== tsgA, Protein TsgA in Escherichia coli ==

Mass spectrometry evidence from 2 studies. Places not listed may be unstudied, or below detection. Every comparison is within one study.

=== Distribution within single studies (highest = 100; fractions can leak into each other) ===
fractions of cultured cells: membrane vesicles, gradient fraction 4 100, membrane vesicles, gradient fraction 3 88, membrane vesicles, gradient fraction 2 78, membrane vesicles, gradient fraction 5 73, down to membrane vesicles 30

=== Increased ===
lon E240K suppressor vs rnpA49 parent, both at 30 C — Escherichia coli K-12 MG1655 cultures — 1.6x (n=2)
lon E240K suppressor vs rnpA49 parent, both at 40 C — Escherichia coli K-12 MG1655 cultures — 1.7x (n=2)
5x rnpA49 amplification vs rnpA49 parent, both at 40 C — Escherichia coli K-12 MG1655 cultures — 2x (n=2)